== Cricetulus griseus Isy1 ISY1 splicing factor homolog ==

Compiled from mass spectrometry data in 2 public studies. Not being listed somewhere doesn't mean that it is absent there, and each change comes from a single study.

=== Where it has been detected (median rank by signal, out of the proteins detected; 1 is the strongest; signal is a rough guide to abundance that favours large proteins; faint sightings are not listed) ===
CHO-K1GS cells | rank 1700 of 4700 (1 study)
CHO-K1 cells | rank 2000 of 5000 (2 studies, 1800 to 2100)

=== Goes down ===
non-antibody-producing CHO-K1GS cells grown in shake-flask culture; stationary phase (168 h) vs exponential growth phase (96 h): 1.5× (n=4)